Envelope glycoprotein O (UL74) in Human cytomegalovirus

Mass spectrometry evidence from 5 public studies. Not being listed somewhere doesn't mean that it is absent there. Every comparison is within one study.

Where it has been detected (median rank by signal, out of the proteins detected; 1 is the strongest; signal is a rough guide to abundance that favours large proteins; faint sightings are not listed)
- HFFF-TERT fibroblasts (Homo sapiens with Human betaherpesvirus 5); rank 2400 of 7800 (1 study)
- fibroblasts (Homo sapiens with human cytomegalovirus); rank 4300 of 6600 (1 study)

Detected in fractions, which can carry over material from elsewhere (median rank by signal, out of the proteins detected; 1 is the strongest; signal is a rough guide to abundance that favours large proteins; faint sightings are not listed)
- HF-TERT fibroblasts, cell surface (Homo sapiens with human cytomegalovirus); rank 100 of 1700 (1 study)
- fibroblasts, virions (human cytomegalovirus with Homo sapiens); rank 84 of 400 (1 study)
- virions (Human betaherpesvirus 5 with Homo sapiens); rank 190 of 1800 (1 study)

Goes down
- HCMV lacking UL148 and UL148D vs wild-type HCMV, in cell surface of human HF-TERT fibroblasts infected with HCMV for 72 h: 2.1-fold (n=2)